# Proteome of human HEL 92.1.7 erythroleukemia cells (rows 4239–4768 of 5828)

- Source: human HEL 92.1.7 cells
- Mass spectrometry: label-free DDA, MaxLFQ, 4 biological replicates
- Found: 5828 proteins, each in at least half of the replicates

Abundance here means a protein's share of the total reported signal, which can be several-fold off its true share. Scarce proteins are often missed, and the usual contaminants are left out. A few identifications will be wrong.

| gene name | accession | share (ppm) | found in |
| --- | --- | --- | --- |
| C2orf49 | Q9BVC5 | 12 | 4/4 |
| GNAI1 | P63096 | 12 | 4/4 |
| MIF4GD | A9UHW6 | 12 | 4/4 |
| TGFB1 | P01137 | 12 | 4/4 |
| MED18 | Q9BUE0 | 12 | 4/4 |
| MED17 | Q9NVC6 | 12 | 4/4 |
| TMEM41B | Q5BJD5 | 12 | 4/4 |
| ZFPL1 | O95159 | 12 | 4/4 |
| PRPSAP1 | Q14558 | 12 | 4/4 |
| USF1 | P22415 | 12 | 4/4 |
| TAF10 | Q12962 | 12 | 4/4 |
| COG3 | Q96JB2 | 12 | 4/4 |
| ATF2 | P15336 | 12 | 4/4 |
| ZFC3H1 | O60293 | 12 | 4/4 |
| ZZEF1 | O43149 | 12 | 4/4 |
| TMEM209 | Q96SK2 | 12 | 4/4 |
| LZTFL1 | Q9NQ48 | 12 | 4/4 |
| OSBPL1A | Q9BXW6 | 12 | 4/4 |
| TRMT13 | Q9NUP7 | 12 | 3/4 |
| DCP2 | Q8IU60 | 12 | 4/4 |
| DNAJC5 | Q9H3Z4 | 12 | 4/4 |
| CDS2 | O95674 | 12 | 4/4 |
| MVB12A | Q96EY5 | 12 | 4/4 |
| HIGD1A | Q9Y241 | 11 | 4/4 |
| QNG1 | Q5T6V5 | 11 | 4/4 |
| CRACR2A | Q9BSW2 | 11 | 4/4 |
| PAK4 | O96013 | 11 | 4/4 |
| TARBP2 | Q15633 | 11 | 4/4 |
| HDAC3 | O15379 | 11 | 4/4 |
| PIK3AP1 | Q6ZUJ8 | 11 | 4/4 |
| FAR1 | Q8WVX9 | 11 | 4/4 |
| DPYSL3 | Q14195 | 11 | 4/4 |
| MIS18A | Q9NYP9 | 11 | 4/4 |
| INTS12 | Q96CB8 | 11 | 4/4 |
| MIS18BP1 | Q6P0N0 | 11 | 4/4 |
| BCKDK | O14874 | 11 | 4/4 |
| MOSPD2 | Q8NHP6 | 11 | 4/4 |
| NEPRO | Q6NW34 | 11 | 4/4 |
| PNPLA6 | Q8IY17 | 11 | 4/4 |
| GCFC2 | P16383 | 11 | 4/4 |
| WDR89 | Q96FK6 | 11 | 4/4 |
| MED25 | Q71SY5 | 11 | 4/4 |
| MACO1 | Q8N5G2 | 11 | 4/4 |
| APTX | Q7Z2E3 | 11 | 4/4 |
| RASA1 | P20936 | 11 | 4/4 |
| TLR9 | Q9NR96 | 11 | 4/4 |
| INO80 | Q9ULG1 | 11 | 3/4 |
| ORC6 | Q9Y5N6 | 11 | 4/4 |
| MTHFS | P49914 | 11 | 4/4 |
| CAMK1D | Q8IU85 | 11 | 4/4 |
| GGPS1 | O95749 | 11 | 4/4 |
| RABGEF1 | Q9UJ41 | 11 | 4/4 |
| TTI2 | Q6NXR4 | 11 | 4/4 |
| TBXAS1 | P24557 | 11 | 4/4 |
| TMEM192 | Q8IY95 | 11 | 4/4 |
| PARVG | Q9HBI0 | 11 | 4/4 |
| RNF181 | Q9P0P0 | 11 | 4/4 |
| UBP1 | Q9NZI7 | 11 | 4/4 |
| PREX1 | Q8TCU6 | 11 | 3/4 |
| VAMP4 | O75379 | 11 | 4/4 |
| S100A10 | P60903 | 11 | 3/4 |
| GLE1 | Q53GS7 | 11 | 4/4 |
| MED28 | Q9H204 | 11 | 4/4 |
| RAB24 | Q969Q5 | 11 | 4/4 |
| CUEDC2 | Q9H467 | 11 | 4/4 |
| CHAC2 | Q8WUX2 | 11 | 4/4 |
| SCAPER | Q9BY12 | 11 | 2/4 |
| VPS13D | Q5THJ4 | 11 | 4/4 |
| LAMTOR2 | Q9Y2Q5 | 11 | 4/4 |
| MICU1 | Q9BPX6 | 11 | 4/4 |
| MCAT | Q8IVS2 | 11 | 4/4 |
| CYP2S1 | Q96SQ9 | 11 | 4/4 |
| CEMIP2 | Q9UHN6 | 11 | 4/4 |
| CC2D1B | Q5T0F9 | 11 | 4/4 |
| FSAF1 | Q8NDD1 | 11 | 4/4 |
| FCHSD2 | O94868 | 11 | 4/4 |
| AGO1 | Q9UL18 | 11 | 4/4 |
| IRAK3 | Q9Y616 | 11 | 4/4 |
| STXBP1 | P61764 | 11 | 4/4 |
| MPZL1 | O95297 | 11 | 4/4 |
| COQ8B | Q96D53 | 11 | 4/4 |
| NEDD4L | Q96PU5 | 11 | 4/4 |
| HMG20B | Q9P0W2 | 11 | 4/4 |
| PMS1 | P54277 | 11 | 4/4 |
| COG6 | Q9Y2V7 | 11 | 4/4 |
| CASP7 | P55210 | 11 | 4/4 |
| PHKG2 | P15735 | 11 | 4/4 |
| TMEM201 | Q5SNT2 | 11 | 4/4 |
| PF4/PF4V1 | P02776 | 11 | 4/4 |
| IGF1R | P08069 | 11 | 4/4 |
| PRAF2 | O60831 | 11 | 2/4 |
| EP300 | Q09472 | 11 | 3/4 |
| COQ6 | Q9Y2Z9 | 11 | 4/4 |
| MTM1 | Q13496 | 11 | 4/4 |
| RBCK1 | Q9BYM8 | 11 | 4/4 |
| THG1L | Q9NWX6 | 11 | 4/4 |
| SNX17 | Q15036 | 11 | 4/4 |
| GABARAP | O95166 | 11 | 4/4 |
| NF1 | P21359 | 11 | 4/4 |
| EHBP1L1 | Q8N3D4 | 11 | 4/4 |
| YTHDF1 | Q9BYJ9 | 11 | 4/4 |
| NCEH1 | Q6PIU2 | 11 | 4/4 |
| EMC3 | Q9P0I2 | 11 | 4/4 |
| NDUFC1 | O43677 | 11 | 4/4 |
| POLR3D | P05423 | 11 | 4/4 |
| ELOVL1 | Q9BW60 | 11 | 4/4 |
| CHPF2 | Q9P2E5 | 11 | 3/4 |
| ERCC6L | Q2NKX8 | 11 | 4/4 |
| GOSR2 | O14653 | 11 | 4/4 |
| ARMH3 | Q5T2E6 | 11 | 4/4 |
| RWDD1 | Q9H446 | 11 | 4/4 |
| SENP1 | Q9P0U3 | 11 | 4/4 |
| POGLUT3 | Q7Z4H8 | 11 | 4/4 |
| RTN4IP1 | Q8WWV3 | 11 | 3/4 |
| TXNL4A | P83876 | 11 | 4/4 |
| PMF1 | Q6P1K2 | 11 | 4/4 |
| BUD23 | O43709 | 11 | 4/4 |
| GTF2A2 | P52657 | 11 | 4/4 |
| SYNRG | Q9UMZ2 | 11 | 4/4 |
| TARBP1 | Q13395 | 11 | 2/4 |
| ABCC1 | P33527 | 11 | 4/4 |
| CNNM3 | Q8NE01 | 11 | 4/4 |
| TRAPPC13 | A5PLN9 | 11 | 4/4 |
| PSD4 | Q8NDX1 | 11 | 4/4 |
| SLFN14 | P0C7P3 | 11 | 4/4 |
| QRSL1 | Q9H0R6 | 11 | 4/4 |
| TEX30 | Q5JUR7 | 11 | 4/4 |
| THY1 | P04216 | 11 | 4/4 |
| RFX5 | P48382 | 11 | 4/4 |
| USP32 | Q8NFA0 | 11 | 4/4 |
| COMMD5 | Q9GZQ3 | 11 | 3/4 |
| RRN3 | Q9NYV6 | 10 | 4/4 |
| PIGU | Q9H490 | 10 | 4/4 |
| STX6 | O43752 | 10 | 4/4 |
| ATP11C | Q8NB49 | 10 | 4/4 |
| RAP2C | Q9Y3L5 | 10 | 4/4 |
| RWDD4 | Q6NW29 | 10 | 4/4 |
| SIGMAR1 | Q99720 | 10 | 3/4 |
| PCYOX1 | Q9UHG3 | 10 | 3/4 |
| FBXL6 | Q8N531 | 10 | 4/4 |
| ACYP2 | P14621 | 10 | 4/4 |
| MPV17 | P39210 | 10 | 4/4 |
| NXT2 | Q9NPJ8 | 10 | 4/4 |
| POLR3C | Q9BUI4 | 10 | 4/4 |
| VPS50 | Q96JG6 | 10 | 4/4 |
| PHACTR4 | Q8IZ21 | 10 | 4/4 |
| UQCC6 | Q69YU5 | 10 | 4/4 |
| CIB1 | Q99828 | 10 | 4/4 |
| ATP11B | Q9Y2G3 | 10 | 3/4 |
| OAS3 | Q9Y6K5 | 10 | 4/4 |
| FIBP | O43427 | 10 | 4/4 |
| SFXN3 | Q9BWM7 | 10 | 3/4 |
| BLOC1S3 | Q6QNY0 | 10 | 4/4 |
| TRUB1 | Q8WWH5 | 10 | 4/4 |
| AAK1 | Q2M2I8 | 10 | 4/4 |
| EARS2 | Q5JPH6 | 10 | 4/4 |
| IFRD2 | Q12894 | 10 | 4/4 |
| HAUS4 | Q9H6D7 | 10 | 4/4 |
| RAB11B | Q15907 | 10 | 4/4 |
| ARFIP2 | P53365 | 10 | 3/4 |
| TAF9 | Q16594 | 10 | 4/4 |
| HPS6 | Q86YV9 | 10 | 4/4 |
| MAN2A2 | P49641 | 10 | 4/4 |
| AAMDC | Q9H7C9 | 10 | 4/4 |
| PATZ1 | Q9HBE1 | 10 | 4/4 |
| MRPL32 | Q9BYC8 | 10 | 4/4 |
| MGME1 | Q9BQP7 | 10 | 4/4 |
| MKKS | Q9HB66 | 10 | 4/4 |
| FASTKD1 | Q53R41 | 10 | 4/4 |
| BANP | Q8N9N5 | 10 | 3/4 |
| GAMT | Q14353 | 10 | 4/4 |
| NEO1 | Q92859 | 10 | 4/4 |
| CWF19L2 | Q2TBE0 | 10 | 4/4 |
| KDSR | Q06136 | 10 | 4/4 |
| RNF138 | Q8WVD3 | 10 | 4/4 |
| NOP53 | Q9NZM5 | 10 | 4/4 |
| PXK | Q7Z7A4 | 10 | 3/4 |
| GMEB1 | Q9Y692 | 10 | 4/4 |
| RMND1 | Q9NWS8 | 10 | 4/4 |
| KLHDC4 | Q8TBB5 | 10 | 4/4 |
| RIOK2 | Q9BVS4 | 10 | 4/4 |
| AFTPH | Q6ULP2 | 10 | 4/4 |
| GNB1L | Q9BYB4 | 10 | 4/4 |
| DNAJC12 | Q9UKB3 | 10 | 4/4 |
| GFM2 | Q969S9 | 10 | 4/4 |
| SKIC2 | Q15477 | 10 | 4/4 |
| NIBAN1 | Q9BZQ8 | 10 | 4/4 |
| RINT1 | Q6NUQ1 | 10 | 4/4 |
| COMMD3 | Q9UBI1 | 10 | 3/4 |
| BCL10 | O95999 | 10 | 4/4 |
| MRPS33 | Q9Y291 | 10 | 3/4 |
| TGS1 | Q96RS0 | 10 | 4/4 |
| MTRR | Q9UBK8 | 10 | 4/4 |
| MPRIP | Q6WCQ1 | 10 | 4/4 |
| ENG | P17813 | 10 | 4/4 |
| VPS37A | Q8NEZ2 | 10 | 4/4 |
| SEPTIN3 | Q9UH03 | 10 | 4/4 |
| IMPACT | Q9P2X3 | 10 | 4/4 |
| GOLGA7 | Q7Z5G4 | 10 | 4/4 |
| OSBPL5 | Q9H0X9 | 10 | 4/4 |
| PHC2 | Q8IXK0 | 10 | 4/4 |
| METTL2B/METTL2A | Q6P1Q9 | 10 | 4/4 |
| MYLK3 | Q32MK0 | 10 | 4/4 |
| TFB1M | Q8WVM0 | 10 | 4/4 |
| DYNC2H1 | Q8NCM8 | 9.9 | 4/4 |
| HELB | Q8NG08 | 9.9 | 4/4 |
| TIMM23/TIMM23B | O14925 | 9.9 | 4/4 |
| ACTR5 | Q9H9F9 | 9.9 | 4/4 |
| CD37 | P11049 | 9.9 | 3/4 |
| PCGF6 | Q9BYE7 | 9.9 | 4/4 |
| SLC19A1 | P41440 | 9.9 | 4/4 |
| ACP6 | Q9NPH0 | 9.9 | 4/4 |
| MYO18A | Q92614 | 9.9 | 4/4 |
| ATRX | P46100 | 9.9 | 4/4 |
| SRC | P12931 | 9.9 | 2/4 |
| ZNF428 | Q96B54 | 9.9 | 4/4 |
| ARMC10 | Q8N2F6 | 9.9 | 4/4 |
| CDYL | Q9Y232 | 9.9 | 3/4 |
| LAGE3 | Q14657 | 9.9 | 4/4 |
| PPCDC | Q96CD2 | 9.9 | 4/4 |
| DGKZ | Q13574 | 9.9 | 4/4 |
| MARCKSL1 | P49006 | 9.9 | 3/4 |
| DAB2 | P98082 | 9.9 | 4/4 |
| VMP1 | Q96GC9 | 9.9 | 4/4 |
| CCNB2 | O95067 | 9.8 | 4/4 |
| DMAC2 | Q9NW81 | 9.8 | 4/4 |
| PIK3R2 | O00459 | 9.8 | 3/4 |
| FGD4 | Q96M96 | 9.8 | 4/4 |
| ZNHIT2 | Q9UHR6 | 9.8 | 4/4 |
| UBAC2 | Q8NBM4 | 9.8 | 4/4 |
| MED24 | O75448 | 9.7 | 4/4 |
| F5GX68 | F5GX68 | 9.7 | 4/4 |
| DTD1 | Q8TEA8 | 9.7 | 4/4 |
| DVL2 | O14641 | 9.7 | 4/4 |
| CTU2 | Q2VPK5 | 9.7 | 4/4 |
| ATG5 | Q9H1Y0 | 9.7 | 4/4 |
| ZHX1 | Q9UKY1 | 9.7 | 4/4 |
| NOPCHAP1 | Q8N5I9 | 9.7 | 4/4 |
| GTF2H3 | Q13889 | 9.7 | 4/4 |
| RICTOR | Q6R327 | 9.7 | 4/4 |
| CYP20A1 | Q6UW02 | 9.7 | 4/4 |
| CPNE3 | O75131 | 9.6 | 4/4 |
| COG7 | P83436 | 9.6 | 4/4 |
| NCF4 | Q15080 | 9.6 | 4/4 |
| CASP6 | P55212 | 9.6 | 4/4 |
| RNASEL | Q05823 | 9.6 | 4/4 |
| SPATS2 | Q86XZ4 | 9.6 | 4/4 |
| C15orf40 | Q8WUR7 | 9.6 | 4/4 |
| UBR3 | Q6ZT12 | 9.6 | 4/4 |
| DNMT3B | Q9UBC3 | 9.5 | 4/4 |
| ITPRID2 | P28290 | 9.5 | 4/4 |
| NKTR | P30414 | 9.5 | 4/4 |
| PACSIN3 | Q9UKS6 | 9.5 | 4/4 |
| CTSL | P07711 | 9.5 | 3/4 |
| MRGBP | Q9NV56 | 9.5 | 4/4 |
| NNMT | P40261 | 9.5 | 4/4 |
| TUT4 | Q5TAX3 | 9.5 | 4/4 |
| CCNL1 | Q9UK58 | 9.5 | 3/4 |
| SGF29 | Q96ES7 | 9.5 | 4/4 |
| TTC5 | Q8N0Z6 | 9.5 | 4/4 |
| METAP1D | Q6UB28 | 9.4 | 4/4 |
| MED20 | Q9H944 | 9.4 | 4/4 |
| MYO6 | Q9UM54 | 9.4 | 4/4 |
| TUSC1 | Q2TAM9 | 9.4 | 4/4 |
| UXT | Q9UBK9 | 9.4 | 3/4 |
| RPAP2 | Q8IXW5 | 9.4 | 4/4 |
| MICAL3 | Q7RTP6 | 9.4 | 4/4 |
| RPS6KB1 | P23443 | 9.4 | 4/4 |
| METTL14 | Q9HCE5 | 9.4 | 4/4 |
| SRPK2 | P78362 | 9.4 | 4/4 |
| MPIG6B | O95866 | 9.4 | 4/4 |
| PARS2 | Q7L3T8 | 9.4 | 4/4 |
| EEF1A2 | Q05639 | 9.4 | 3/4 |
| NSL1 | Q96IY1 | 9.4 | 4/4 |
| LRCH4 | O75427 | 9.4 | 3/4 |
| PDRG1 | Q9NUG6 | 9.4 | 4/4 |
| CRBN | Q96SW2 | 9.3 | 4/4 |
| NCOA7 | Q8NI08 | 9.3 | 4/4 |
| GULP1 | Q9UBP9 | 9.3 | 4/4 |
| SHFL | Q9NUL5 | 9.3 | 4/4 |
| TRAPPC4 | Q9Y296 | 9.3 | 4/4 |
| NAA35 | Q5VZE5 | 9.3 | 4/4 |
| TAF8 | Q7Z7C8 | 9.3 | 4/4 |
| TRAPPC9 | Q96Q05 | 9.3 | 4/4 |
| FUT8 | Q9BYC5 | 9.3 | 4/4 |
| RIPOR1 | Q6ZS17 | 9.3 | 4/4 |
| SMG8 | Q8ND04 | 9.3 | 4/4 |
| LYSMD2 | Q8IV50 | 9.3 | 4/4 |
| ZDHHC20 | Q5W0Z9 | 9.2 | 4/4 |
| POLR2L | P62875 | 9.2 | 4/4 |
| ARL2BP | Q9Y2Y0 | 9.2 | 4/4 |
| CTPS2 | Q9NRF8 | 9.2 | 4/4 |
| PLEKHO2 | Q8TD55 | 9.2 | 4/4 |
| PRXL2B | Q8TBF2 | 9.2 | 4/4 |
| TRIAP1 | O43715 | 9.2 | 4/4 |
| THAP12 | O43422 | 9.2 | 4/4 |
| FCHO2 | Q0JRZ9 | 9.2 | 4/4 |
| ZNF629 | Q9UEG4 | 9.2 | 4/4 |
| BET1 | O15155 | 9.2 | 4/4 |
| TBC1D24 | Q9ULP9 | 9.2 | 4/4 |
| NCOA2 | Q15596 | 9.2 | 4/4 |
| SPPL2A | Q8TCT8 | 9.2 | 3/4 |
| DGAT1 | O75907 | 9.2 | 4/4 |
| GTF2H4 | Q92759 | 9.2 | 4/4 |
| SYVN1 | Q86TM6 | 9.2 | 4/4 |
| TCF25 | Q9BQ70 | 9.2 | 4/4 |
| NME7 | Q9Y5B8 | 9.2 | 4/4 |
| EFR3A | Q14156 | 9.2 | 4/4 |
| TUT1 | Q9H6E5 | 9.2 | 3/4 |
| EPM2AIP1 | Q7L775 | 9.2 | 4/4 |
| LRCH1 | Q9Y2L9 | 9.1 | 4/4 |
| BNIP2 | Q12982 | 9.1 | 4/4 |
| TRIM56 | Q9BRZ2 | 9.1 | 3/4 |
| TOP3A | Q13472 | 9.1 | 4/4 |
| ATG16L1 | Q676U5 | 9.1 | 4/4 |
| TMEM256 | Q8N2U0 | 9.1 | 3/4 |
| MCM10 | Q7L590 | 9.1 | 4/4 |
| CCDC167 | Q9P0B6 | 9.1 | 3/4 |
| POLE4 | Q9NR33 | 9.1 | 3/4 |
| DHX57 | Q6P158 | 9.1 | 4/4 |
| TDRD3 | Q9H7E2 | 9.1 | 4/4 |
| PRKCI | P41743 | 9.1 | 4/4 |
| ZBTB8OS | Q8IWT0 | 9 | 3/4 |
| MEF2C | Q06413 | 9 | 4/4 |
| ATG9A | Q7Z3C6 | 9 | 4/4 |
| NUFIP1 | Q9UHK0 | 9 | 4/4 |
| CTU1 | Q7Z7A3 | 9 | 4/4 |
| LPP | Q93052 | 9 | 4/4 |
| ANKRD46 | Q86W74 | 9 | 4/4 |
| SYNJ2 | O15056 | 9 | 4/4 |
| LENG8 | Q96PV6 | 9 | 4/4 |
| ACBD5 | Q5T8D3 | 9 | 4/4 |
| GPAT4 | Q86UL3 | 9 | 4/4 |
| APOBEC3D | Q96AK3 | 9 | 4/4 |
| IRAK1 | P51617 | 8.9 | 3/4 |
| LIMD2 | Q9BT23 | 8.9 | 4/4 |
| BSDC1 | Q9NW68 | 8.9 | 4/4 |
| CDCA7L | Q96GN5 | 8.9 | 4/4 |
| MTR | Q99707 | 8.9 | 4/4 |
| NEMP1 | O14524 | 8.9 | 3/4 |
| PLSCR1 | O15162 | 8.9 | 4/4 |
| PPP2R5A | Q15172 | 8.9 | 4/4 |
| CLU | P10909 | 8.9 | 4/4 |
| BRD1 | O95696 | 8.9 | 4/4 |
| PIP4K2B | P78356 | 8.9 | 4/4 |
| NAA16 | Q6N069 | 8.9 | 4/4 |
| ZNF691 | Q5VV52 | 8.9 | 4/4 |
| CCNY | Q8ND76 | 8.8 | 4/4 |
| HDHD5 | Q9BXW7 | 8.8 | 4/4 |
| CEP55 | Q53EZ4 | 8.8 | 4/4 |
| VARS2 | Q5ST30 | 8.8 | 4/4 |
| NEDD1 | Q8NHV4 | 8.8 | 4/4 |
| NARF | Q9UHQ1 | 8.8 | 4/4 |
| PDXP | Q96GD0 | 8.8 | 4/4 |
| PFKFB2 | O60825 | 8.8 | 3/4 |
| PUS7L | Q9H0K6 | 8.8 | 4/4 |
| ULK3 | Q6PHR2 | 8.8 | 4/4 |
| TFDP1 | Q14186 | 8.8 | 3/4 |
| MRM3 | Q9HC36 | 8.8 | 4/4 |
| DAPK3 | O43293 | 8.8 | 4/4 |
| BRMS1 | Q9HCU9 | 8.8 | 4/4 |
| PDCL | Q13371 | 8.8 | 4/4 |
| MLF2 | Q15773 | 8.7 | 4/4 |
| CSNK1G2 | P78368 | 8.7 | 4/4 |
| NSMCE4A | Q9NXX6 | 8.7 | 4/4 |
| MAP7 | Q14244 | 8.7 | 4/4 |
| TENT5C | Q5VWP2 | 8.7 | 3/4 |
| PPP2CB | P62714 | 8.7 | 4/4 |
| VMA22 | Q96NT0 | 8.7 | 3/4 |
| ITM2B | Q9Y287 | 8.7 | 4/4 |
| AGPAT1 | Q99943 | 8.7 | 4/4 |
| MLLT3 | P42568 | 8.7 | 4/4 |
| SELENOT | P62341 | 8.7 | 4/4 |
| CTSW | P56202 | 8.7 | 4/4 |
| UBE2B | P63146 | 8.7 | 4/4 |
| ACP2 | P11117 | 8.7 | 4/4 |
| CNOT6L | Q96LI5 | 8.7 | 4/4 |
| GP9 | P14770 | 8.6 | 4/4 |
| FAM117A | Q9C073 | 8.6 | 4/4 |
| MAGI1 | Q96QZ7 | 8.6 | 4/4 |
| ZNF460 | Q14592 | 8.6 | 4/4 |
| DPCD | Q9BVM2 | 8.6 | 4/4 |
| RENBP | P51606 | 8.6 | 4/4 |
| CHDH | Q8NE62 | 8.6 | 3/4 |
| PJA2 | O43164 | 8.6 | 2/4 |
| CASKIN2 | Q8WXE0 | 8.6 | 3/4 |
| PBXIP1 | Q96AQ6 | 8.6 | 4/4 |
| GK/GK3 | P32189 | 8.6 | 4/4 |
| TIMP3 | P35625 | 8.6 | 4/4 |
| ODR4 | Q5SWX8 | 8.6 | 4/4 |
| RBPJ | Q06330 | 8.6 | 4/4 |
| KIAA2013 | Q8IYS2 | 8.6 | 4/4 |
| TRAPPC10 | P48553 | 8.6 | 4/4 |
| PGGT1B | P53609 | 8.5 | 4/4 |
| PTGFRN | Q9P2B2 | 8.5 | 4/4 |
| PCIF1 | Q9H4Z3 | 8.5 | 4/4 |
| FNDC3B | Q53EP0 | 8.5 | 3/4 |
| GBP1 | P32455 | 8.5 | 3/4 |
| TYK2 | P29597 | 8.5 | 4/4 |
| SIRT2 | Q8IXJ6 | 8.5 | 4/4 |
| PINX1 | Q96BK5 | 8.5 | 4/4 |
| CDC45 | O75419 | 8.5 | 4/4 |
| ELP6 | Q0PNE2 | 8.5 | 3/4 |
| UNC119B | A6NIH7 | 8.5 | 4/4 |
| CMC1 | Q7Z7K0 | 8.5 | 4/4 |
| MID1IP1 | Q9NPA3 | 8.5 | 3/4 |
| SPDL1 | Q96EA4 | 8.5 | 3/4 |
| LMAN2L | Q9H0V9 | 8.5 | 4/4 |
| DCP1B | Q8IZD4 | 8.4 | 4/4 |
| IGFBP5 | P24593 | 8.4 | 4/4 |
| SLC9A1 | P19634 | 8.4 | 4/4 |
| HAUS8 | Q9BT25 | 8.4 | 4/4 |
| ZMIZ1 | Q9ULJ6 | 8.4 | 4/4 |
| PTBP2 | Q9UKA9 | 8.4 | 4/4 |
| VPS39 | Q96JC1 | 8.4 | 4/4 |
| GXYLT1 | Q4G148 | 8.4 | 4/4 |
| PDE3A | Q14432 | 8.4 | 4/4 |
| LCMT1 | Q9UIC8 | 8.4 | 4/4 |
| LIPA | P38571 | 8.4 | 4/4 |
| NRAS | P01111 | 8.3 | 4/4 |
| ITGA2 | P17301 | 8.3 | 4/4 |
| TBCEL | Q5QJ74 | 8.3 | 3/4 |
| RAI14 | Q9P0K7 | 8.3 | 4/4 |
| H7C417 | H7C417 | 8.3 | 4/4 |
| WIPI2 | Q9Y4P8 | 8.3 | 3/4 |
| SIRT6 | Q8N6T7 | 8.3 | 4/4 |
| LHPP | Q9H008 | 8.3 | 4/4 |
| F8A1 | P23610 | 8.3 | 4/4 |
| HIRA | P54198 | 8.3 | 4/4 |
| CYBRD1 | Q53TN4 | 8.3 | 4/4 |
| TMUB1 | Q9BVT8 | 8.3 | 4/4 |
| ZFAND5 | O76080 | 8.2 | 4/4 |
| AKT2 | P31751 | 8.2 | 4/4 |
| MZT2A | Q6P582 | 8.2 | 3/4 |
| GRAMD1A | Q96CP6 | 8.2 | 4/4 |
| NCBP2AS2 | Q69YL0 | 8.2 | 4/4 |
| SEPHS2 | Q99611 | 8.2 | 4/4 |
| CIZ1 | Q9ULV3 | 8.2 | 4/4 |
| NFX1 | Q12986 | 8.2 | 4/4 |
| APOO | Q9BUR5 | 8.2 | 4/4 |
| RNF5 | Q99942 | 8.2 | 4/4 |
| RAB33A | Q14088 | 8.2 | 4/4 |
| AKT1S1 | Q96B36 | 8.2 | 4/4 |
| SIK3 | Q9Y2K2 | 8.2 | 4/4 |
| NUDT16L1 | Q9BRJ7 | 8.2 | 4/4 |
| ABCD1 | P33897 | 8.1 | 4/4 |
| TOR1A | O14656 | 8.1 | 4/4 |
| DOT1L | Q8TEK3 | 8.1 | 4/4 |
| LCOR | Q96JN0 | 8.1 | 3/4 |
| CLN6 | Q9NWW5 | 8.1 | 4/4 |
| SMAD1 | Q15797 | 8.1 | 4/4 |
| CIR1 | Q86X95 | 8.1 | 4/4 |
| CEPT1 | Q9Y6K0 | 8.1 | 3/4 |
| NDUFA3 | O95167 | 8.1 | 3/4 |
| STAM2 | O75886 | 8.1 | 4/4 |
| ASDURF | L0R819 | 8.1 | 3/4 |
| ARHGAP6 | O43182 | 8.1 | 4/4 |
| SERPINB8 | P50452 | 8.1 | 3/4 |
| RELCH | Q9P260 | 8.1 | 4/4 |
| PLEKHA7 | Q6IQ23 | 8.1 | 4/4 |
| TAOK1 | Q7L7X3 | 8.1 | 4/4 |
| ALG6 | Q9Y672 | 8.1 | 4/4 |
| UVRAG | Q9P2Y5 | 8 | 4/4 |
| IER3IP1 | Q9Y5U9 | 8 | 4/4 |
| RCCD1 | A6NED2 | 8 | 4/4 |
| PDCD2 | Q16342 | 8 | 4/4 |
| GINS1 | Q14691 | 8 | 4/4 |
| WDR6 | Q9NNW5 | 8 | 4/4 |
| RETSAT | Q6NUM9 | 8 | 3/4 |
| PER3 | P56645 | 8 | 4/4 |
| SACS | Q9NZJ4 | 8 | 4/4 |
| INTS8 | Q75QN2 | 8 | 4/4 |
| BLOC1S1 | P78537 | 8 | 4/4 |
| PLEKHA5 | Q9HAU0 | 8 | 4/4 |
| ABI2 | Q9NYB9 | 8 | 4/4 |
| CRACD | Q6ZU35 | 8 | 2/4 |
| IRF2 | P14316 | 7.9 | 4/4 |
| MGAT1 | P26572 | 7.9 | 4/4 |
| SERINC1 | Q9NRX5 | 7.9 | 4/4 |
| GLTP | Q9NZD2 | 7.9 | 4/4 |
| ZFP36L2 | P47974 | 7.9 | 4/4 |
| MMTAG2 | Q9BU76 | 7.9 | 4/4 |
| CEP44 | Q9C0F1 | 7.9 | 4/4 |
| GUF1 | Q8N442 | 7.9 | 4/4 |
| MFGE8 | Q08431 | 7.9 | 4/4 |
| ZNF761 | Q86XN6 | 7.9 | 4/4 |
| MITD1 | Q8WV92 | 7.9 | 4/4 |
| ARL2 | P36404 | 7.9 | 4/4 |
| FBXL12 | Q9NXK8 | 7.9 | 4/4 |
| ZNF280C | Q8ND82 | 7.9 | 4/4 |
| PISD | Q9UG56 | 7.9 | 4/4 |
| ETS1 | P14921 | 7.8 | 4/4 |
| ENOSF1 | Q7L5Y1 | 7.8 | 4/4 |
| ZFYVE19 | Q96K21 | 7.8 | 4/4 |
| PSEN1 | P49768 | 7.8 | 2/4 |
| FAM120B | Q96EK7 | 7.8 | 4/4 |
| PRPF18 | Q99633 | 7.8 | 4/4 |
| BBX | Q8WY36 | 7.8 | 4/4 |
| DPH1 | Q9BZG8 | 7.8 | 4/4 |
| RCHY1 | Q96PM5 | 7.8 | 4/4 |
| BLTP3A | Q6BDS2 | 7.8 | 2/4 |
| TMEM160 | Q9NX00 | 7.8 | 4/4 |
| FARS2 | O95363 | 7.8 | 4/4 |
| FDX2 | Q6P4F2 | 7.8 | 4/4 |
| RGPD3 | A6NKT7 | 7.8 | 3/4 |
| EYA3 | Q99504 | 7.8 | 4/4 |
| NOSTRIN | Q8IVI9 | 7.8 | 4/4 |
| PPP3CB | P16298 | 7.8 | 4/4 |
| GPS2 | Q13227 | 7.8 | 4/4 |
| SPCS1 | Q9Y6A9 | 7.8 | 2/4 |
| CHMP4A | Q9BY43 | 7.8 | 2/4 |
| CIAO2A | Q9H5X1 | 7.8 | 4/4 |
| SDHD | O14521 | 7.7 | 4/4 |
| NOTCH1 | P46531 | 7.7 | 4/4 |
| MEAK7 | Q6P9B6 | 7.7 | 4/4 |
| POM121C | A8CG34 | 7.7 | 4/4 |
| MOCS2 | O96007 | 7.7 | 4/4 |
| RPUSD4 | Q96CM3 | 7.7 | 4/4 |
| PPFIA3 | O75145 | 7.7 | 3/4 |
| TTC19 | Q6DKK2 | 7.7 | 4/4 |
| NAXD | Q8IW45 | 7.7 | 4/4 |
| CPD | O75976 | 7.7 | 4/4 |
| BLOC1S4 | Q9NUP1 | 7.7 | 4/4 |
| PHF8 | Q9UPP1 | 7.7 | 3/4 |
| TADA3 | O75528 | 7.7 | 4/4 |
| CHCHD7 | Q9BUK0 | 7.7 | 4/4 |
| CASC3 | O15234 | 7.7 | 4/4 |
| ATP6AP1 | Q15904 | 7.6 | 4/4 |
| NUP42 | O15504 | 7.6 | 4/4 |
| NFKBIE | O00221 | 7.6 | 4/4 |